Title: Effect of the TDO2/IDO1 inhibitor AT-0174 on MDA-MB-453 breast cancer cells in forced suspension at 24 h

MDA-MB-453 breast cancer cells were grown in forced suspension on poly-HEMA-coated plates, an anchorage-independent condition in which the tryptophan-degrading enzyme TDO2 is raised. Cells grown with 13C-labelled tryptophan received 10 µM AT-0174, a tryptophan-mimetic inhibitor of both TDO2 and IDO1, or DMSO for 24 hours. Cell extracts were measured by positive-mode LC-MS.

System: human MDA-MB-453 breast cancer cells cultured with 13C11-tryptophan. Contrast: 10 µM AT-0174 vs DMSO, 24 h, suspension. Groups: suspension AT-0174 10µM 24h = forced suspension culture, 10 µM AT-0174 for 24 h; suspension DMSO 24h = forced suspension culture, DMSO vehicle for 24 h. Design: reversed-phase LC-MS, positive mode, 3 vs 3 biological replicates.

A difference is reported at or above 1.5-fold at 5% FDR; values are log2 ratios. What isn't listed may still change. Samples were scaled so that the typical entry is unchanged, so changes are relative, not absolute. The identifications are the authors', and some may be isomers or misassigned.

Of 79 compounds compared, none was higher and 1 lower in “suspension AT-0174 10µM 24h” than in “suspension DMSO 24h”.

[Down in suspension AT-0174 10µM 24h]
Kynurenine: -2.1, 3/3 agree.

Kynurenine, a downstream product of the blocked enzymes, fell, as did 5-hydroxyindoleacetic acid, a serotonin-pathway product of tryptophan. The drop in 5-hydroxyindoleacetic acid is also seen with the TDO2-selective inhibitor 680C91, so it may reflect a shared effect of tryptophan-like inhibitors on other tryptophan-handling routes, not only loss of TDO2 and IDO1 activity.